**xseA – Exodeoxyribonuclease 7 large subunit, Escherichia coli [P04994]**

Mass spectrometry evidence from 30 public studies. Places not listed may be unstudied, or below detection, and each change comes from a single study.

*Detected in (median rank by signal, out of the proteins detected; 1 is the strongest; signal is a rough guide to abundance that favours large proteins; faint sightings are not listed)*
• cultured cells (Escherichia coli with Piromyces finnis) [rank 700 of 1600 (1 study)]
• cultured cells (Escherichia coli with Escherichia virus T7) [rank 960 of 2700 (1 study)]
• cultured cells [rank 1000 of 2100 (25 studies, middle half 820 to 1400)]

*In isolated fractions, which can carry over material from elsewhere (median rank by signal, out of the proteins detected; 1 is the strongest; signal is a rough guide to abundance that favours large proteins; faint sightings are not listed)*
• cultured cells, membrane vesicles, gradient fraction 11 [rank 190 of 1900 (1 study)]
• cultured cells, membrane vesicles, gradient fraction 10 [rank 320 of 1100 (1 study)]

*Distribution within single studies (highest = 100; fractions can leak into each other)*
• fractions of cultured cells: membrane vesicles, gradient fraction 11 100, membrane vesicles, gradient fraction 2 41, membrane vesicles, gradient fraction 10 40, membrane vesicles 27, down to membrane vesicles, gradient fraction 6 19

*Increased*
• 90 min outgrowth vs stationary phase (0 min) — Escherichia coli K-12 cells growing in LB — 4.2-fold (n=2)
• early stationary phase vs exponential phase — OOPS interphase (protein-RNA adducts) from UV-cross-linked Escherichia coli K-12 DH5α cells grown in M9LB medium — 1.3-fold (n=3)
• sdsR deletion vs wild type — Escherichia coli K-12 MG1655 cells grown in Gutnick minimal medium and nitrogen-starved for 24 h — 1.3-fold (n=3)
• lon E240K suppressor vs rnpA49 parent, both at 40 C — Escherichia coli K-12 MG1655 cultures — 1.3-fold (n=2)

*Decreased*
• evolved K4Me1 vs K4e parental strain — engineered formatotrophic Escherichia coli K4 strains — 2.1-fold (n=3)